== TRAF2, TNF receptor-associated factor in Gallus gallus ==

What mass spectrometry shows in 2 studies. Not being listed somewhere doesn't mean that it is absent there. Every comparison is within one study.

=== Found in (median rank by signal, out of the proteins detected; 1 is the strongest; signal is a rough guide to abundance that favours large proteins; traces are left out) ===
  midbrain; #3400 of 5800 (1 study)
  chondrogenic micromass culture; #4000 of 5900 (1 study)

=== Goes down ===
  day 15 vs day 1 of chondrogenic culture [chondrogenic micromass cultures from chicken embryonic limb bud chondroprogenitor cells]: 1.8× (n=3)
  day 6 vs day 1 of chondrogenic culture [chondrogenic micromass cultures from chicken embryonic limb bud chondroprogenitor cells]: 1.7× (n=3)